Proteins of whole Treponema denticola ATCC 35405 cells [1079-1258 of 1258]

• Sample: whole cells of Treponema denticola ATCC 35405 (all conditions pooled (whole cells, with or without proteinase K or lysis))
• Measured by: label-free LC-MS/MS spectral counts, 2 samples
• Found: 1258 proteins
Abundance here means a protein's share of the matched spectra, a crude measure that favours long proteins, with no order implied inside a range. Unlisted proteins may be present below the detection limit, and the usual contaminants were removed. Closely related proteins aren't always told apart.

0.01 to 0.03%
• brnQ, Branched-chain amino acid transport system II carrier protein
• cbiD, Cobalt-precorrin-5B C(1)-methyltransferase
• clpP1, ATP-dependent Clp protease proteolytic subunit 1
• cobB, NAD-dependent protein deacetylase
• cobH, Precorrin-8X methylmutase
• cobJ, Precorrin-3B C17-methyltransferase
• cobT, Nicotinate-nucleotide--dimethylbenzimidazole phosphoribosyltransferase
• dnaG, DNA primase
• engA, GTPase Der
• engB, Probable GTP-binding protein EngB
• era, GTPase Era
• flgG-2, Flagellar basal-body rod protein FlgG
• fliS, Flagellar secretion chaperone FliS
• fmt, Methionyl-tRNA formyltransferase
• gbsA, Betaine aldehyde dehydrogenase
• ispG, 4-hydroxy-3-methylbut-2-en-1-yl diphosphate synthase (flavodoxin)
• khpA, RNA-binding protein KhpA
• miaA1, tRNA dimethylallyltransferase 1
• mnmE, tRNA modification GTPase MnmE
• murG, UDP-N-acetylglucosamine--N-acetylmuramyl-(pentapeptide) pyrophosphoryl-undecaprenol N-acetylglucosamine transferase
• nnrE, Bifunctional NAD(P)H-hydrate repair enzyme
• purN, Phosphoribosylglycinamide formyltransferase
• Q73KW1, BrnT family toxin
• rnc, Ribonuclease 3
• rpmB, Large ribosomal subunit protein bL28
• rpmE, Large ribosomal subunit protein bL31
• rpsS, Small ribosomal subunit protein uS19
• rsmH, Ribosomal RNA small subunit methyltransferase H
• ruvB, Holliday junction branch migration complex subunit RuvB
• sdhB, L-serine dehydratase
• secE, Protein translocase subunit SecE
• spoVG, Putative septation protein SpoVG
• tdeIR, Type II restriction endonuclease TdeI
• TDE_0014, Outer membrane protein beta-barrel domain-containing protein
• TDE_0021, CDP-alcohol phosphatidyltransferase family protein
• TDE_0025, Uncharacterized protein
• TDE_0027, DHH superfamily protein, subfamily 1
• TDE_0033, DNA-binding response regulator
• TDE_0108, Factor H binding protein B domain-containing protein
• TDE_0115, DUF1007 domain-containing protein
• TDE_0166, ABC transporter, permease protein
• TDE_0171, Nuclease SbcCD, C subunit, putative
• TDE_0193, Helicase XPB/Ssl2 N-terminal domain-containing protein
• TDE_0213, TPR domain protein
• TDE_0249, Flavoredoxin, putative
• TDE_0252, Uncharacterized protein
• TDE_0261, Flavodoxin domain-containing protein
• TDE_0262, NAD glycohydrolase translocation F5/8 type C domain-containing protein
• TDE_0263, Spermidine N1-acetyltransferase, putative
• TDE_0302, DNA-damage-inducible protein J
• TDE_0359, ABC transporter, ATP-binding/permease protein
• TDE_0367, Cell filamentation protein Fic
• TDE_0372, ABC transporter, ATP-binding/permease protein
• TDE_0374, Glycosyl transferase, group 1 family protein
• TDE_0460, Transporter, putative
• TDE_0464, NifU domain protein
• TDE_0481, HicB family protein
• TDE_0505, Addiction module toxin, RelE/StbE family
• TDE_0517, Uncharacterized protein
• TDE_0558, Uncharacterized protein
• TDE_0559, Uncharacterized protein
• TDE_0630, Sigma factor regulatory protein, putative
• TDE_0644, ABC transporter, ATP-binding protein
• TDE_0653, Membrane protein, putative
• TDE_0671, PIN domain protein
• TDE_0689, S-methyl-5-thioribose kinase
• TDE_0712, Membrane protein, putative
• TDE_0713, Transcription antitermination protein, NusG family
• TDE_0715, Tail specific protease domain-containing protein
• TDE_0725, Exopolysaccharide biosynthesis protein
• TDE_0755, Na+/H+ antiporter family protein
• TDE_0798, Transporter, putative
• TDE_0809, Immunity protein 26
• TDE_0815, Membrane protein, putative
• TDE_0818, ABC transporter, ATP-binding/permease protein
• TDE_0819, ABC transporter, ATP-binding/permease protein
• TDE_0856, L-fuculose phosphate aldolase, putative
• TDE_0865, DNA-binding protein
• TDE_0866, Membrane protein, putative
• TDE_0867, TPR domain protein
• TDE_0877, Serine aminopeptidase S33 domain-containing protein
• TDE_0940, Lipoprotein
• TDE_0948, Conserved domain protein
• TDE_0952, ABC transporter, ATP-binding protein
• TDE_0953, Branched-chain amino acid ABC transporter, permease protein
• TDE_0961, DnaJ domain protein
• TDE_0962, Membrane protein, putative
• TDE_0964, Uncharacterized protein
• TDE_0975, Transposase (putative) YhgA-like domain-containing protein
• TDE_1013, Hemerythrin-related protein
• TDE_1014, Uncharacterized protein
• TDE_1051, Uncharacterized protein
• TDE_1065, NADPH-dependent FMN reductase-like domain-containing protein
• TDE_1100, Acetyltransferase, GNAT family
• TDE_1103, Uncharacterized protein
• TDE_1126, TPR domain protein
• TDE_1194, DUF2339 domain-containing protein
• TDE_1228, Pentapeptide repeat family protein
• TDE_1241, HD domain protein
• TDE_1258, GrdX protein
• TDE_1274, Oligopeptide/dipeptide ABC transporter, permease protein
• TDE_1278, UPF0340 protein TDE_1278
• TDE_1282, DUF4412 domain-containing protein
• TDE_1318, PilZ domain-containing protein
• TDE_1336, DUF459 domain-containing protein
• TDE_1337, DUF2804 domain-containing protein
• TDE_1348, TPR domain protein
• TDE_1418, ParB/Sulfiredoxin domain-containing protein
• TDE_1427, Glycosyl transferase, group 1 family protein
• TDE_1428, Sulfotransferase domain-containing protein
• TDE_1437, Capsular polysaccharide biosynthesis protein
• TDE_1471, Uncharacterized protein
• TDE_1479, DHH superfamily protein, subfamily 1
• TDE_1484, Uncharacterized protein
• TDE_1490, DUF5723 domain-containing protein
• TDE_1512, Membrane protein, putative
• TDE_1515, Permease domain protein
• TDE_1527, Uncharacterized protein
• TDE_1552, Uncharacterized protein
• TDE_1556, Conserved domain protein
• TDE_1579, Fibronectin/fibrinogen-binding protein, internal deletion
• TDE_1609, Glycoside-hydrolase family GH114 TIM-barrel domain-containing protein
• TDE_1704, Lipoprotein
• TDE_1731, Major facilitator superfamily (MFS) profile domain-containing protein
• TDE_1739, FemAB family protein
• TDE_1792, Uncharacterized protein
• TDE_1795, FunZ protein, putative
• TDE_1826, Transglutaminase-like domain-containing protein
• TDE_1837, HicB-like antitoxin of toxin-antitoxin system domain-containing protein
• TDE_1855, Uncharacterized protein
• TDE_1878, Hydrolase, haloacid dehalogenase-like family
• TDE_1888, Cell shape determination protein CcmA
• TDE_1901, ABC transporter, ATP-binding protein
• TDE_1918, Glycosyl transferase, group 2 family protein
• TDE_1921, Membrane protein, putative
• TDE_1979, Uncharacterized protein
• TDE_1983, Lipoprotein
• TDE_1992, OmpA family protein
• TDE_1996, Antitoxin SocA-like Panacea domain-containing protein
• TDE_2007, ABC transporter, ATP-binding/permease protein
• TDE_2054, Lipoprotein
• TDE_2083, Anti-sigma factor antagonist
• TDE_2091, Amino acid ABC transporter, amino acid-binding protein, putative
• TDE_2111, DUF4340 domain-containing protein
• TDE_2214, HicB family protein
• TDE_2225, Thioesterase family protein
• TDE_2262, Peptidase, U32 family
• TDE_2333, SanA protein, putative
• TDE_2335, DNA 3'-5' helicase
• TDE_2336, Sodium/dicarboxylate symporter family protein
• TDE_2361, High-affinity branched chain amino acid ABC transporter, amino acid-binding protein
• TDE_2367, Transcriptional regulator, putative
• TDE_2373, Precorrin-6Y C5,15-methyltransferase, putative
• TDE_2403, Metallo-beta-lactamase family protein
• TDE_2414, Lipoprotein
• TDE_2435, Conserved domain protein
• TDE_2438, RCK N-terminal domain-containing protein
• TDE_2450, Ankyrin repeat protein
• TDE_2463, FMN-binding domain-containing protein
• TDE_2486, Uncharacterized protein
• TDE_2527, TPM domain-containing protein
• TDE_2537, DUF304 domain-containing protein
• TDE_2541, Conserved domain protein
• TDE_2550, YgjP-like metallopeptidase domain-containing protein
• TDE_2551, DUF2804 domain-containing protein
• TDE_2559, ABC transporter, ATP-binding/permease protein
• TDE_2564, mRNA interferase
• TDE_2600, Translocation and assembly module TamB C-terminal domain-containing protein
• TDE_2616, Cyclic nucleotide-binding protein
• TDE_2618, PHP domain protein
• TDE_2638, DUF5714 domain-containing protein
• TDE_2641, Fic family protein
• TDE_2643, Oxidoreductase, FAD-dependent
• TDE_2662, Lipoprotein, putative
• TDE_2666, Hydrolase, carbon-nitrogen family
• TDE_2698, Pyrrolo-quinoline quinone repeat domain-containing protein
• TDE_2702, Lipoprotein
• TDE_2704, Membrane protein, putative
• TDE_2761, Flagellar protein
• troB, Zinc ABC transporter, ATP-binding protein